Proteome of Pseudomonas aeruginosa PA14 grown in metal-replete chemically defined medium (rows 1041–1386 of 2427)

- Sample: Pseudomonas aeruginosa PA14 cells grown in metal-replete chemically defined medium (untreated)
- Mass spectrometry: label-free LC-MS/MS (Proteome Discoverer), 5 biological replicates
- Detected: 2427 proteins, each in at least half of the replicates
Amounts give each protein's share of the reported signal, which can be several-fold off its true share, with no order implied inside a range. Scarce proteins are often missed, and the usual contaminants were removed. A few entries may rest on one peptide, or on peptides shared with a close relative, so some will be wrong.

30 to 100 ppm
aceK (Isocitrate dehydrogenase kinase/phosphatase) [Q02JM4]; apt (Adenine phosphoribosyltransferase) [Q02K26]; aroB (3-dehydroquinate synthase) [Q02EX9]; astB (N-succinylarginine dihydrolase) [Q02I59]; atpH (ATP synthase subunit delta) [Q02DF1]; betB (Betaine aldehyde dehydrogenase) [Q02DY9]; dapF (Diaminopimelate epimerase) [Q02E84]; dppB (Di/tripeptide transport system permease protein DppB) [A0A0H2ZGW7]; dppF (Di/tripeptide transport ATP-binding protein DppF) [A0A0H2ZH52]; dsdA (Probable D-serine dehydratase) [Q02QJ1]; fabH (Beta-ketoacyl-[acyl-carrier-protein] synthase III) [Q02QG7]; folE2 (GTP cyclohydrolase FolE2) [Q02DG9]; glk (Glucokinase) [Q02PZ9]; gpsA (Glycerol-3-phosphate dehydrogenase [NAD(P)+]) [Q02K99]; grpE (Protein GrpE) [Q02FR0]; hemA (Glutamyl-tRNA reductase) [Q02G08]; hemC (Porphobilinogen deaminase) [Q02EA3]; hemF (Oxygen-dependent coproporphyrinogen-III oxidase) [Q02V57]; hflD (High frequency lysogenization protein HflD homolog) [Q02NB9]; hisB (Imidazoleglycerol-phosphate dehydratase) [Q02EM2]; htpX (Protease HtpX) [Q02NZ3]; hutI (Imidazolonepropionase) [Q02ES4]; hutU (Urocanate hydratase) [Q02ER6]; lipA (Lipoyl synthase) [Q02SG3]; lnt (Apolipoprotein N-acyltransferase) [Q02SF2]; minC (Probable septum site-determining protein MinC) [Q02Q74].
msrA (Peptide methionine sulfoxide reductase MsrA) [Q02EZ9]; mtnA (Methylthioribose-1-phosphate isomerase) [Q02PX5]; murG (UDP-N-acetylglucosamine--N-acetylmuramyl-(pentapeptide) pyrophosphoryl-undecaprenol N-acetylglucosamine transferase) [Q02H28]; nadE (NH(3)-dependent NAD(+) synthetase) [Q02F98]; nadK (NAD kinase) [Q02PQ1]; nuoA1 (NADH-quinone oxidoreductase subunit A 1) [Q02NC9]; nuoH (NADH-quinone oxidoreductase subunit H) [Q02ND5]; PA14_00120 (lipid A biosynthesis lauroyl acyltransferase); PA14_00180 (tRNA and rRNA cytosine-C5-methylases); PA14_00450 (tryptophan synthase subunit beta); PA14_00670 (DUF1993 domain-containing protein); PA14_01560 (hypothetical protein); PA14_01600 (aldehyde dehydrogenase); PA14_01960 (RND efflux membrane fusion protein); PA14_03010 (TetR family transcriptional regulator); PA14_03350 (Uncharacterized protein); PA14_03370 (Zinc-ribbon domain-containing protein); PA14_03860 (glutamine synthetase); PA14_04100 (DUF4399 domain-containing protein); PA14_04870 (Putative peptidase); PA14_05950 (ATP-dependent RNA helicase DbpA); PA14_06150 (PPM-type phosphatase domain-containing protein); PA14_06980 (Putative dehydrogenase); PA14_07330 (DUF805 domain-containing protein); PA14_07530 (DNA primase); PA14_07550 (GatB/YqeY domain-containing protein).
PA14_09220 (isochorismate-pyruvate lyase); PA14_09230 (pyochelin biosynthetic protein PchC); PA14_09260 (transcriptional regulator PchR); PA14_09490 (phenazine-specific methyltransferase); PA14_10220 (SH3 domain-containing protein); PA14_10700 (bacteriophytochrome); PA14_11370 (lipoprotein); PA14_11400 (riboflavin-specific deaminase/reductase); PA14_11450 (transcription antitermination protein NusB); PA14_11650 (FecR protein domain-containing protein); PA14_12450 (acyl-CoA dehydrogenase); PA14_12570 (transcription regulator AsnC); PA14_12760 (ATP-dependent RNA helicase); PA14_13090 (acyl-CoA thiolase); PA14_13600 (ABC transporter substrate-binding protein); PA14_13690 (methyltransferase); PA14_13950 (Uncharacterized protein); PA14_13990 (amino acid ABC transporter); PA14_14100 (amino acid-binding protein); PA14_14370 (ABC-transporter ATP-binding component); PA14_15870 (Putative acetyltransferase); PA14_16360 (Putative oxidase); PA14_16550 (TetR family transcriptional regulator); PA14_16560 (lipoprotein); PA14_16590 (TIGR00266 family protein); PA14_17030 (succinyldiaminopimelate transaminase).
PA14_17690 (Putative glutamate synthase, large subunit); PA14_17730 (Putative carbon-nitrogen hydrolase family protein); PA14_17940 (glycerol-3-phosphate regulon repressor); PA14_17960 (glycerol kinase); PA14_18230 (DNA-binding transcriptional regulator FruR); PA14_18610 (ornithine carbamoyltransferase); PA14_19310 (Putative transmembrane protein); PA14_19490 (1-Cys peroxiredoxin LsfA); PA14_20010 (heme uptake outer membrane receptor HasR); PA14_20610 (fucose-binding lectin PA-IIL); PA14_20670 (glutamine synthetase); PA14_20780 (two-component response regulator); PA14_20810 (ATP-dependent DNA helicase RecQ); PA14_20850 (MarR family transcriptional regulator); PA14_20860 (Tfp pilus assembly protein FimV); PA14_20960 (isomerase); PA14_21020 (non-ribosomal peptide synthetase); PA14_21400 (ATP-dependent helicase); PA14_22290 (hypothetical protein); PA14_22660 (ABC-type transporter, periplasmic component); PA14_22830 (SUA5/yciO/yrdC family:Sua5/YciO/YrdC/YwlC family protein); PA14_22990 (ABC sugar transporter permease); PA14_23050 (Putative glucose-6-phosphate 1-epimerase); PA14_23090 (keto-hydroxyglutarate-aldolase/keto-deoxy- phosphogluconate aldolase); PA14_23450 (NAD dependent epimerase/dehydratase); PA14_23790 (3-isopropylmalate dehydrogenase).
PA14_23880 (folylpolyglutamate synthetase); PA14_24010 (general secretion pathway protein F); PA14_24650 (ribosome modulation factor); PA14_24730 (Deoxyguanosinetriphosphate triphosphohydrolase-like protein) [Q02PK7]; PA14_24910 (molybdenum cofactor biosynthesis protein A2); PA14_25490 (tolQ-type transport protein); PA14_25580 (ribosomal large subunit pseudouridine synthase C); PA14_25790 (Putative selenocysteine lyase); PA14_26280 (chemotaxis transducer); PA14_26420 (TonB-dependent receptor); PA14_27000 (chemotaxis transducer); PA14_27220 (organic hydroperoxide resistance protein); PA14_27370 (ATP-dependent RNA helicase); PA14_27500 (aminotransferase); PA14_27770 (ABC transporter ATP-binding protein); PA14_27940 (two-component response regulator); PA14_28180 (hypothetical protein); PA14_28490 (Putative membrane protein); PA14_29760 (chemotaxis transducer); PA14_29980 (NADH dehydrogenase subunit E); PA14_30070 (Putative secretion system protein); PA14_30090 (acetyl transferase); PA14_30200 (cold-shock protein CspD); PA14_30360 (Putative anthranilate phosphoribosyltransferase); PA14_30410 (hypothetical protein); PA14_30650 (response regulator GacA).
PA14_31650 (exonuclease III); PA14_32410 (transcriptional regulator MexT); PA14_32610 (disulfide isomerase/thiol-disulfide oxidase); PA14_33450 (trehalase); PA14_33680 (ferripyoverdine receptor); PA14_33780 (transmembrane sensor); PA14_34330 (Putative transmembrane protein); PA14_34630 (gluconate permease); PA14_34660 (transcriptional regulator GntR); PA14_34850 (tRNA synthase); PA14_35800 (Three-Cys-motif partner protein TcmP); PA14_36310 (hydrogen cyanide synthase HcnC); PA14_38210 (Putative methylase); PA14_38640 (CoA transferase subunit B); PA14_38690 (acetoacetyl-CoA synthetase); PA14_39390 (30S ribosomal protein S6 modification protein); PA14_40200 (oxidoreductase); PA14_40230 (secretion protein); PA14_40300 (Phosphotransferase system, HPr-related protein); PA14_40430 (Putative O-Methyltransferase); PA14_40840 (periplasmic protease); PA14_40860 (Putative sterol carrier protein); PA14_40960 (pilin biosynthetic protein); PA14_40980 (enoyl-CoA hydratase); PA14_41160 (peptidyl nucleoside antibiotic ABC transporter ATP-binding protein NppD); PA14_41575 (RNA polymerase sigma factor SigX).
PA14_41590 (cytoplasmic membrane protein); PA14_41730 (ATP-grasp domain-containing protein); PA14_41900 (2-dehydropantoate 2-reductase); PA14_42790 (N5-glutamine S-adenosyl-L-methionine-dependent methyltransferase); PA14_42850 (GTP cyclohydrolase I); PA14_42980 (Putative ClpA/B-type protease); PA14_43190 (oxidoreductase); PA14_43250 (CENP-V/GFA domain-containing protein); PA14_44350 (cbb3-type cytochrome c oxidase subunit II); PA14_44370 (cbb3-type cytochrome c oxidase subunit I); PA14_44430 (FixH family protein); PA14_44490 (transcriptional regulator Anr); PA14_44630 (DNA polymerase III subunits gamma and tau); PA14_44650 (Uncharacterized protein); PA14_45620 (two-component response regulator CheY); PA14_45960 (transcriptional regulator LasR); PA14_46960 (gamma-glutamyltranspeptidase); PA14_47090 (protease); PA14_47550 (glutathione peroxidase); PA14_48060 (alkaline metalloproteinase); PA14_48090 (alkaline protease secretion outer membrane protein AprF precursor); PA14_49330 (Dienelactone hydrolase domain-containing protein); PA14_49480 (ABC transporter domain-containing protein); PA14_49520 (pyocin killing protein); PA14_49840 (deoxyguanosinetriphosphate triphosphohydrolase); PA14_50310 (sugar nucleotidyltransferase).
PA14_50500 (Acetyl-CoA carboxylase alpha subunit); PA14_50590 (HSP90 family protein); PA14_50660 (hypothetical protein); PA14_50820 (esterase); PA14_50860 (Collagen-like protein); PA14_51360 (anthranilate synthase component I); PA14_51860 (HIT domain-containing protein); PA14_51910 (Lipoprotein); PA14_52160 (nucleoside triphosphate pyrophosphohydrolase); PA14_52700 (arginine/ornithine succinyltransferase AI subunit); PA14_53220 (fumarate hydratase); PA14_53230 (oxidoreductase); PA14_53820 (N-acetylmuramoyl-L-alanine amidase); PA14_53850 (oxidoreductase); PA14_54450 (L-aspartate oxidase); PA14_54620 (aldehyde dehydrogenase); PA14_55580 (heme oxygenase); PA14_56090 (Transmembrane protein); PA14_56160 (hypothetical protein); PA14_56690 (ferrous iron transport protein A); PA14_56790 (diguanylate cyclase); PA14_56870 (DUF1513 domain-containing protein); PA14_57760 (AlgW protein); PA14_57770 (histidinol-phosphate aminotransferase); PA14_57900 (3-deoxy-D-manno-octulosonate 8-phosphate phosphatase KdsC); PA14_58270 (DUF2138 domain-containing protein).
PA14_58700 (nicotinate-nucleotide pyrophosphorylase); PA14_59220 (pyocin S5); PA14_59845 (DUF2845 domain-containing protein); PA14_60100 (deoxycytidine triphosphate deaminase); PA14_60210 (pseudouridine synthase); PA14_60990 (DNA repair protein RadA); PA14_61190 (Putative hemolysin activation/secretion protein); PA14_61360 (Putative acetyltransferase); PA14_61720 (Tetratricopeptide repeat protein); PA14_62120 (phosphatidylserine synthase); PA14_62420 (Putative zinc metallopeptidase); PA14_62480 (hypothetical protein); PA14_63120 (hypothetical protein); PA14_64000 (translation initiation factor Sui1); PA14_64510 (hypothetical protein); PA14_64920 (methyl-accepting chemotaxis protein); PA14_65190 (TrmH family RNA methyltransferase , group 3); PA14_65370 (N-acetylmuramoyl-L-alanine amidase); PA14_65470 (HDOD domain-containing protein); PA14_65560 (phosphoserine phosphatase); PA14_65770 (aspartate transaminase); PA14_66080 (transport protein MsbA); PA14_66110 (glycosyl transferase family protein); PA14_66120 (Spore protein YkvP/CgeB glycosyl transferase-like domain-containing protein); PA14_66190 (Serine/threonine protein kinase); PA14_66230 (UDP-glucose:(heptosyl) LPS alpha 1,3-glucosyltransferase WaaG).
PA14_66240 (lipopolysaccharide heptosyltransferase I); PA14_66250 (heptosyltransferase II); PA14_66340 (hypothetical protein); PA14_66480 (Putative ATPase nvolved in chromosome partitioning); PA14_66760 (Putative cell division protein); PA14_66980 (sec-independent protein translocase TatC); PA14_67110 (prolyl aminopeptidase); PA14_67450 (outer membrane lipoprotein Blc); PA14_67680 (two-component response regulator NtrC); PA14_67790 (membrane-bound metallopeptidase); PA14_68300 (arginine/ornithine antiporter); PA14_69070 (ABC transporter ATP-binding protein/permease); PA14_69110 (oxidoreductase); PA14_69200 (thioredoxin); PA14_69260 (isoprenoid biosynthesis protein with amidotransferase-like domain); PA14_70240 (bifunctional phosphopantothenoylcysteine decarboxylase/phosphopantothenate synthase); PA14_70400 (DUF4870 domain-containing protein); PA14_70470 (guanosine-3',5'-bis(diphosphate) 3'-pyrophosphohydrolase); PA14_70490 (lipoprotein); PA14_70570 (ATP-dependent DNA helicase RecG); PA14_70790 (two-component response regulator); PA14_70800 (phosphate uptake regulatory protein PhoU); PA14_70930 (Putative long-chain acyl-CoA thioester hydrolase); PA14_71030 (Putative glycine betaine/L-proline ABC transporter, periplasmic component); PA14_71600 (phosphoribosylaminoimidazole carboxylase ATPase subunit); PA14_71640 (LysR family transcriptional regulator).
PA14_71780 (RpiR family transcriptional regulator); PA14_71840 (Outer membrane assembly lipoprotein YfiO); PA14_71870 (DNA-dependent helicase II); PA14_71900 (YjiS-like domain-containing protein); PA14_72550 (adhesin); PA14_72560 (transcriptional regulator np20); panC (Pantothenate synthetase) [Q02FU2]; plsB (Glycerol-3-phosphate acyltransferase) [Q02RE5]; ppnP (Pyrimidine/purine nucleoside phosphorylase) [Q02K58]; prfA (Peptide chain release factor 1) [Q02G09]; pth (Peptidyl-tRNA hydrolase) [Q02G02]; pyrC (Dihydroorotase) [Q02QZ8]; rimP (Ribosome maturation factor RimP) [Q02FS6]; rnpA (Ribonuclease P protein component) [Q02DD9]; ruvB (Holliday junction branch migration complex subunit RuvB) [Q02IC9]; selA (L-seryl-tRNA(Sec) selenium transferase) [Q02FL3]; smpB (SsrA-binding protein) [Q02FQ4]; sstT (Serine/threonine transporter SstT) [Q02LI9]; tgt (Queuine tRNA-ribosyltransferase) [Q02RX7]; tpm (Thiopurine S-methyltransferase) [Q02NZ5]; trpC (Indole-3-glycerol phosphate synthase) [Q02TB5]; ureB (Urease subunit beta) [Q02FF2].

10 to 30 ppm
cheZ (Protein phosphatase CheZ) [Q02JU1]; cysH (Adenosine 5'-phosphosulfate reductase) [Q02KP7]; dppA2 (Di/tripeptide-binding protein 2) [A0A0H2ZGW2]; ispF (2-C-methyl-D-erythritol 2,4-cyclodiphosphate synthase) [Q02R99]; ispH (4-hydroxy-3-methylbut-2-enyl diphosphate reductase) [Q02GC0]; lexA (LexA repressor) [Q02PH1]; nadA (Quinolinate synthase) [Q02IG9]; PA14_01020 (Type VI secretion system contractile sheath large subunit); PA14_01390 (Putative Sco1/SenC family protein); PA14_03090 (Putative CBS domain); PA14_04920 (cell division protein FtsX); PA14_05010 (DUF1329 domain-containing protein); PA14_05250 (dihydroorotase); PA14_08695 (preprotein translocase subunit SecE); PA14_09950 (oxidoreductase); PA14_10730 (Pyrimidine/purine nucleotide 5'-monophosphate nucleosidase); PA14_11845 (UDP-N-acetylmuramate:L-alanyl-gamma-D-glutamyl- meso-diaminopimelate ligase); PA14_11890 (Oxidoreductase); PA14_12110 (UPF0250 protein PA14_12110) [Q02SG5].
PA14_12630 (ATP-dependent helicase); PA14_12670 (Possible nuclease or phosphatase); PA14_12980 (Possible membrane protein); PA14_13500 (2-hydroxyacid dehydrogenase); PA14_15470 (periplasmic mercuric ion binding protein, MerP); PA14_15600 (Bacteriophage T5 Orf172 DNA-binding domain-containing protein); PA14_17900 (transcriptional regulator MetR); PA14_18880 (endonuclease III); PA14_19900 (pyruvate dehydrogenase E1 component subunit alpha); PA14_21340 (long-chain-fatty-acid--CoA ligase); PA14_23060 (DNA-binding transcriptional regulator HexR); PA14_24100 (general secretion pathway protein M); PA14_27360 (enoyl-CoA hydratase); PA14_29160 (VWA domain-containing protein); PA14_30730 (Lipoprotein); PA14_30980 (Secreted protein); PA14_31440 (DUF4946 domain-containing protein); PA14_31870 (RND efflux membrane fusion protein); PA14_33160 (Uncharacterized protein PA14_33160) [Q02MN4].
PA14_33650 (pyoverdine synthetase D); PA14_35370 (transcriptional regulator PtxS); PA14_36820 (Stress-induced protein); PA14_39640 (cobaltochelatase subunit CobN); PA14_39690 (anaerobic ribonucleoside triphosphate reductase); PA14_40240 (ABC transporter ATP-binding protein/permease); PA14_40670 (B12-dependent methionine synthase); PA14_43520 (DUF4892 domain-containing protein); PA14_44050 (succinate dehydrogenase (D subunit)); PA14_45520 (plasmid partitioning protein); PA14_48160 (sensor/response regulator hybrid); PA14_51050 (aldehyde dehydrogenase); PA14_52740 (transcriptional regulator ArgR); PA14_65430 (flagellar motor protein MotB); PA14_65450 (flagellar motor protein MotA); PA14_66850 (TetR family transcriptional regulator); PA14_68710 (hypothetical protein); PA14_68980 (2-octaprenyl-6-methoxyphenyl hydroxylase); PA14_70080 (leucine-responsive regulatory protein).
PA14_70440 (guanylate kinase); PA14_70710 (DNA-binding transcriptional regulator GlcC); PA14_70810 (phosphate transporter ATP-binding protein); PA14_71000 (lycine betaine/L-proline ABC transporter, ATP-binding subunit); PA14_72390 (two-component sensor); ribA (GTP cyclohydrolase-2) [Q02SL4]; surE (5'-nucleotidase SurE) [Q02R97].